**Pseudomonas aeruginosa Probable oxidoreductase (PA1137) [Q9I4J8]**

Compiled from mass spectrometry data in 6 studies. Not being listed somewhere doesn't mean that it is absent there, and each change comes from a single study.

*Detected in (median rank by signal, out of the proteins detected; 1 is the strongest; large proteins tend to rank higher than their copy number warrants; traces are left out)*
  cultured cells [rank 1300 of 3300 (5 studies, 380 to 1900)]
  cultured cells (Pseudomonas aeruginosa with Pseudomonas phage WCHPA-P1) [rank 1600 of 3400 (1 study)]
  cultured cells (Pseudomonas aeruginosa with Pseudomonas phage phiKZ) [rank 1600 of 3300 (1 study)]

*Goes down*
  oxaborole-resistant mutant 5 vs wild type — Pseudomonas aeruginosa cultured in LB medium to early stationary phase — 4.2x (n=4)
  oxaborole-resistant mutant 7 vs wild type — Pseudomonas aeruginosa cultured in LB medium to early stationary phase — 4x (n=4)
  oxaborole-resistant mutant 11 vs wild type — Pseudomonas aeruginosa cultured in LB medium to early stationary phase — 1.7x (n=4)